# Saccharomyces cerevisiae BUD2 (Inhibitory regulator protein BUD2/CLA2)

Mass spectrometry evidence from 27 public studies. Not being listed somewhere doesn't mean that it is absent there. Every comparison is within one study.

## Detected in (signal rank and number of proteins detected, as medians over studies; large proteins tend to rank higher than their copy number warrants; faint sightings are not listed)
* cultured cells — no. 2000 of 3900 (23 studies, middle half 1700 to 2600)

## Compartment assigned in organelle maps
* cytosol — yeast cells

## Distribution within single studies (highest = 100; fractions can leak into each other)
* fractions of cultured cells: crude membranes 100, whole 64, carbonate-washed membranes 63, ER membranes, Rtn1 immunoisolation 35
* fractions of cultured cells: 6,000 g pellet 100, 12,000 g pellet 90, 24,000 g pellet 64, 78,000 g pellet 49, down to 1,000 g pellet 39

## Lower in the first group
* desiccated and rehydrated soluble fraction vs total lysate, in clarified lysate of Saccharomyces cerevisiae BY4742 cells from log-phase culture: 1.7x (n=3)
* 37 °C vs 23 °C in wild type, in mitochondria isolated from Saccharomyces cerevisiae YPH499 cells: 1.8x (n=4)

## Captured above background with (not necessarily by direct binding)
* Pex3-TurboID pull-down vs control without TurboID, both with 100 µM biotin for 3 h, in streptavidin pull-downs from Saccharomyces cerevisiae cells overexpressing Pex3 under the TEF1 promoter, grown in YPAD with biotin: quantified only in Pex3-TurboID (n=3)

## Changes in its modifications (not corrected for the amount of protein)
* S1066 phosphorylation (P33314): starvation vs exponential growth, in Saccharomyces cerevisiae BY4741 cells: quantified only in Exponential (n=2)
* S1071 phosphorylation (P33314): rapamycin for 1 h vs untreated, in npr1 deletion cells, in Saccharomyces cerevisiae cells grown in synthetic dextrose complete medium: 1.5x higher (n=3)
* S772 phosphorylation (P33314): rapamycin for 1 h vs untreated, in npr1 deletion cells, in Saccharomyces cerevisiae cells grown in synthetic dextrose complete medium: 5.6x lower (n=3)
* S893 phosphorylation (P33314): nitrogen starvation vs exponential growth, wild type, in Saccharomyces cerevisiae wild-type cells grown in synthetic dextrose complete medium: 1.6x higher (n=6)